G1SS91 – C4a anaphylatoxin in Oryctolagus cuniculus

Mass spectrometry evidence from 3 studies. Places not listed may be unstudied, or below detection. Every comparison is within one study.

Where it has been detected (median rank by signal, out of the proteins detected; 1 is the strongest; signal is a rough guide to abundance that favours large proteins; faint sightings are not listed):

heart left ventricle	rank 180 of 4300 (1 study)
liver	rank 240 of 1100 (1 study)
liver (Oryctolagus cuniculus with Rabbit haemorrhagic disease virus)	rank 260 of 1200 (1 study)

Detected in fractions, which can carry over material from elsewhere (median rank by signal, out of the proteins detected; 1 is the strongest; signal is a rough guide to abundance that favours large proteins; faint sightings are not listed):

blood serum, depleted of abundant proteins (Oryctolagus cuniculus with Schistosoma japonicum)	rank 14 of 280 (1 study)
blood serum, depleted of abundant proteins	rank 15 of 310 (1 study)